Tlr8, Toll-like receptor 8 in Mus musculus [P58682]

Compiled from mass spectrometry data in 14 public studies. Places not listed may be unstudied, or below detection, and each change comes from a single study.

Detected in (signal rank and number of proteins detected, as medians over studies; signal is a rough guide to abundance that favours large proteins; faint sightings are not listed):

* visceral adipose tissue [no. 2800 of 8700 (1 study)]
* preosteoclasts [no. 2700 of 5600 (1 study)]
* subcutaneous adipose tissue [no. 3700 of 8700 (1 study)]
* bone marrow-derived macrophages [no. 3200 of 6400 (4 studies, 3100 to 4100)]
* liver-recruited macrophages [no. 3000 of 4600 (1 study)]
* NIH-3T3 cells [no. 3300 of 5700 (1 study)]
* splenic red pulp macrophages [no. 3700 of 6400 (1 study)]
* spinal cord macrophages [no. 4400 of 8400 (1 study)]
* bone marrow inflammatory monocytes [no. 4500 of 6700 (1 study)]

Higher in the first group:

* Compound 27 Elovl1 inhibitor (7 days) vs vehicle, in membrane fraction of bone marrow cells from INR leukemic mice co-cultured with bone marrow endothelial cells: 2.3-fold (n=3)
* interleukin-4 (24 h) vs untreated, in wild type cells, in immortalized adult-derived mouse microglial (IMG) cells: 3.2-fold (n=3)

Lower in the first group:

* CCDC134 knockout vs control sgRen, in Hoxb8-immortalized myeloid progenitors from C57BL/6 mice differentiated into macrophages in culture: 2.2-fold (n=4)